# Defa5, Alpha-defensin 5 in Mus musculus

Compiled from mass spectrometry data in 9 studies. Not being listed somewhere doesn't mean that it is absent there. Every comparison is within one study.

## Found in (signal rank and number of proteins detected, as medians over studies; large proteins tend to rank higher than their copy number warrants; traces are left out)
- Paneth cells (Mus musculus with Salmonella enterica) | #110 of 4600 (1 study)
- Paneth cells | #120 of 4600 (1 study)
- intestinal crypt (Paneth cell-enriched) | #130 of 1000 (1 study)
- ileum | #900 of 6100 (1 study)
- small intestine epithelium | #1000 of 4200 (2 studies, 160 to 1800)
- jejunum | #1500 of 6700 (2 studies, 1000 to 2000)
- intestinal organoids | #1800 of 4600 (3 studies, 1300 to 3800)

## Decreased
- mini-gut organoids grown from mouse Lgr5+ intestinal stem cells in Matrigel | differentiated enterocyte-like state (Wnt inhibition with IWP-2) vs crypt-like state (Wnt stimulation with CHIR99021) | 1.5x (n=3)
- mini-gut organoids grown in Matrigel from mouse Lgr5+ intestinal stem cells | differentiated (Wnt inhibition, IWP-2) vs crypt-like (Wnt stimulation, CHIR99021) | 1.5x (n=3)

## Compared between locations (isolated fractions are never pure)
- laser-capture microdissected regions of mouse small intestine | crypt region (Paneth cell-enriched) vs villi | 23x higher (n=3)